## Caenorhabditis elegans CELE_K11H12.4 (CUB_2 domain-containing protein)

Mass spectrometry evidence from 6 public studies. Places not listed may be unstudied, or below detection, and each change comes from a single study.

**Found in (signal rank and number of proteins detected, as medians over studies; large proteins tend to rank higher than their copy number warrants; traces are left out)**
- intestine  rank 1000 of 2100 (1 study)
- young adult  rank 2300 of 5400 (1 study)
- whole organism  rank 2300 of 4400 (2 studies, 1900 to 2600)

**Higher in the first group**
- UV-B (60 mJ/cm2, 6 h) vs mock treatment [whole L1 larvae of Caenorhabditis elegans (wild type N2)]: 4.1x (n=5)
- UV-B (60 mJ/cm2, 6 h) vs mock treatment [whole L1 larvae of Caenorhabditis elegans lin-52(n771) mutants]: 3.7x (n=5)

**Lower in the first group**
- ufd-3 mutant vs wild type [whole Caenorhabditis elegans worms]: 6.1x (n=3)

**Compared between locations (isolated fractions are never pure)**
- gonad vs intestine, single-worm tissue [Caenorhabditis elegans]: quantified only in intestine, 1 worm (n=6)
- gonad vs intestine, tissue pooled from five worms [Caenorhabditis elegans]: quantified only in intestine, 5 worms (n=4)
- gonad vs intestine [Caenorhabditis elegans]: quantified only in intestine (n=3)